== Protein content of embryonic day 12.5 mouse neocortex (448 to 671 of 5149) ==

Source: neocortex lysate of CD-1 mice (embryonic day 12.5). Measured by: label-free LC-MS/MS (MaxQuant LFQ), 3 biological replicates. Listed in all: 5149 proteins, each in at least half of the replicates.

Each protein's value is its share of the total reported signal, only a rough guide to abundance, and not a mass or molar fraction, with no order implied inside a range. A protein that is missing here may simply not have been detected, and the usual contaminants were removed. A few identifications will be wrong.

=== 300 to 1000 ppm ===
* Acaca [Q5SWU9]
* Acat1 [Q8QZT1]
* Acin1 [Q9JIX8]
* Aco1 [P28271]
* Actr1a [P61164]
* Adk [P55264]
* Adprh [P54923]
* Adss2 [P46664]
* Aimp1 [P31230]
* Akr1a1 [Q9JII6]
* Akr1b1 [P45376]
* Anxa5 [P48036]
* Arcn1 [Q5XJY5]
* Arl3 [Q9WUL7]
* Arpc1a [Q9R0Q6]
* Arpc4 [P59999]
* Atp2a2 [O55143]
* Atp5po [Q9DB20]
* Atp6v1a [P50516]
* Basp1 [Q91XV3]
* Bzw2 [Q91VK1]
* Calu [O35887]
* Cand2 [Q6ZQ73]
* Cap1 [P40124]
* Casp3 [P70677]
* Cat [P24270]
* Cbr1 [P48758]
* Ccar1 [Q8CH18]
* Cdc37 [Q61081]
* Cdk2 [P97377]
* Cep170 [Q6A065]
* Clasp1 [A0A087WRE8]
* Clic1 [Q9Z1Q5]
* Clic4 [Q9QYB1]
* Cnot1 [Q6ZQ08]
* Copb1 [Q9JIF7]
* Copb2 [O55029]
* Cstf2 [Q8BIQ5]
* Ctnnb1 [Q02248]
* Cttn [Q60598]
* Cycs [P62897]
* Dbi [P31786]
* Dclk1 [Q9JLM8]
* Dctn1 [O08788]
* Dctn2 [Q99KJ8]
* Dcx [O88809]
* Ddx46 [Q569Z5]
* Ddx6 [P54823]
* Dnaja2 [Q9QYJ0]
* Dnajc7 [Q9QYI3]
* Dnajc9 [Q91WN1]
* Dnm1l [Q8K1M6]
* Dock7 [Q8R1A4]
* Dpp3 [Q99KK7]
* Drg1 [P32233]
* Dstn [Q9R0P5]
* Dut [Q9CQ43]
* Eef1b [O70251]
* Ehd1 [Q9WVK4]
* Eif2s2 [Q99L45]
* Eif3g [Q9Z1D1]
* Eif4a3 [Q91VC3]
* Eif4e [P63073]
* Eif4g2 [G3XA17]
* Eif5 [P59325]
* Elob [P62869]
* Elp1 [Q7TT37]
* Etfa [Q99LC5]
* Ewsr1 [Q61545]
* Fbl [P35550]
* Fdps [Q920E5]
* Fen1 [P39749]
* Fhl1 [P97447]
* Fkbp1a [P26883]
* G3bp2 [P97379]
* Gdi1 [P50396]
* Glod4 [Q9CPV4]
* Got1 [P05201]
* Gstm5 [P48774]
* H2az2/H2az1 [Q3THW5]
* Hadha [Q8BMS1]
* Hdgf [P51859]
* Hmgb3 [O54879]
* Hnrnpll [Q921F4]
* Hsd17b4 [P51660]
* Ide [Q9JHR7]
* Idi1 [P58044]
* Ilf2 [Q9CXY6]
* Impdh2 [P24547]
* Itpa [Q9D892]
* Kif5b [Q61768]
* Kif5c [P28738]
* Klc1 [O88447]
* Kpna2 [P52293]
* Lig1 [Q3U4X8]
* Lrp1 [Q91ZX7]
* Lrrc40 [Q9CRC8]
* Luc7l2 [Q7TNC4]
* Map4 [P27546]
* Mapk1 [P63085]
* Marcks [P26645]
* Mars1 [E9QB02]
* Mat2a [Q3THS6]
* Msn [P26041]
* Mta2 [Q9R190]
* Mtap [Q9CQ65]
* Mtco2 [P00405]
* Mtpn [P62774]
* Myg1 [Q9JK81]
* Myl12b [Q3THE2]
* Myo5a [D3YZ62]
* Nap1l4 [Q78ZA7]
* Ndrg2 [Q9QYG0]
* Ndufs1 [Q91VD9]
* Nedd4l [Q8CFI0]
* Nrdc [Q8BHG1]
* Nsf [P46460]
* Nsun2 [Q1HFZ0]
* Nudt21 [Q9CQF3]
* Nup155 [Q99P88]
* Nutf2 [P61971]
* Ogt [Q8CGY8]
* Ola1 [Q9CZ30]
* Otub1 [Q7TQI3]
* Pabpc4 [Q6PHQ9]
* Pabpn1 [Q8CCS6]
* Pafah1b1 [P63005]
* Pds5a [Q6A026]
* Pfas [Q5SUR0]
* Pfkl [P12382]
* Plec [Q9QXS1]
* Pold1 [P52431]
* Polr2a [P08775]
* Ppp1r7 [Q3UM45]
* Prmt5 [Q8CIG8]
* Psap [Q61207]
* Psma2 [P49722]
* Psma3 [O70435]
* Psmb1 [O09061]
* Psmb2 [Q9R1P3]
* Psmb4 [P99026]
* Psmb5 [O55234]
* Psmc1 [P62192]
* Psmc4 [P54775]
* Psmc6 [P62334]
* Psmd12 [Q9D8W5]
* Psmd8 [Q9CX56]
* Pspc1 [Q8R326]
* Qars1 [Q8BML9]
* Qki [Q9QYS9]
* Rab11b [P46638]
* Rbm14 [Q8C2Q3]
* Rhoa [Q9QUI0]
* Rnh1 [Q91VI7]
* Rpa1 [Q8VEE4]
* Rpl10/Rpl10l [Q6ZWV3]
* Rpl10a [A0A3B2WBL1]
* Rpl19 [P84099]
* Rpl21 [O09167]
* Rpl24 [Q8BP67]
* Rpl26 [P61255]
* Rpl27 [P61358]
* Rpl30 [P62889]
* Rpl32 [P62911]
* Rpl38 [Q9JJI8]
* Rpl7a [P12970]
* Rpl9 [P51410]
* Rps21 [Q9CQR2]
* Rps24 [P62849]
* Rps25 [P62852]
* Rps26 [P62855]
* Rps27l [Q6ZWY3]
* Rps5 [P97461]
* Rps6 [P62754]
* RTRAF [Q9CQE8]
* Septin11 [Q8C1B7]
* Septin7 [E9Q1G8]
* Serbp1 [Q9CY58]
* Sf1 [Q64213]
* Shmt2 [Q9CZN7]
* Skp1 [Q9WTX5]
* Slc25a3 [Q8VEM8]
* Smarca4 [Q3TKT4]
* Smarcc2 [Q6PDG5]
* Smc4 [Q8CG47]
* Smchd1 [Q6P5D8]
* Snrnp70 [Q62376]
* Snrpa [Q62189]
* Snrpd3 [P62320]
* Snrpe [P62305]
* Snu13 [Q9D0T1]
* Srsf3 [P84104]
* Srsf6 [Q3TWW8]
* Sub1 [P11031]
* Sugt1 [Q9CX34]
* Sumo2 [P61957]
* Syne2 [Q6ZWQ0]
* Tcea1 [P10711]
* Tcerg1 [Q8CGF7]
* Thop1 [Q8C1A5]
* Thrap3 [Q569Z6]
* Tln1 [P26039]
* Tmpo [Q61033]
* Top2a [Q01320]
* Tp53bp1 [P70399]
* Tpm4 [Q6IRU2]
* Tpp2 [Q64514]
* Tra2b [P62996]
* Ttll12 [Q3UDE2]
* Ttr [P07309]
* Tufm [Q8BFR5]
* Txnrd1 [Q9JMH6]
* Ubap2l [Q80X50]
* Ube2d3 [P61079]
* Umps [P13439]
* Vat1 [Q62465]
* Vps35 [Q9EQH3]
* Wars1 [P32921]
* Wdr1 [O88342]
* Xpnpep1 [Q6P1B1]
* Xpo5 [Q924C1]
* Yars [A2A7S7]
* Ywhab [Q9CQV8]
* Ywhah [P68510]